# Saccharomyces cerevisiae DPB2, DNA polymerase epsilon subunit B [P24482]

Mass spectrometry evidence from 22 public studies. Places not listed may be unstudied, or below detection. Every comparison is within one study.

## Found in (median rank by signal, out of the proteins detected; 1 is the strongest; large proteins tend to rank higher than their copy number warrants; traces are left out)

• cultured cells — no. 2400 of 4000 (18 studies, middle half 2100 to 2700)

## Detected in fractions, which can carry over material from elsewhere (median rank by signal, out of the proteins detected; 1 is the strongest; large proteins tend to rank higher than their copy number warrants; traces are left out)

• cultured cells, chromatin — no. 800 of 4600 (1 study)

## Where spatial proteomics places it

• nucleus — yeast cells

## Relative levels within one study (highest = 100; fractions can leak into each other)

• fractions of cultured cells: 24,000 g pellet 100, 12,000 g pellet 94, 78,000 g pellet 72, 6,000 g pellet 70, down to cytosol 8

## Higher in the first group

• atg13 deletion vs wild type, both under nitrogen starvation — Saccharomyces cerevisiae W303-derived yeast cells — 2.1x (n=3)
• atg13 pho81 double deletion vs wild type, both under nitrogen starvation — Saccharomyces cerevisiae W303-derived yeast cells — 2.2x (n=3)
• 8 mM DTT (2 h) vs untreated — whole-cell homogenate of Saccharomyces cerevisiae (strain SSY122) cells grown in SCD medium — 3.3x (n=3)

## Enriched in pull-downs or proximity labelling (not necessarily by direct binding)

• GFP-Psf2 pull-down vs untagged control, hydroxyurea-arrested S phase — anti-GFP pull-downs from Saccharomyces cerevisiae cells — 460x (n=3)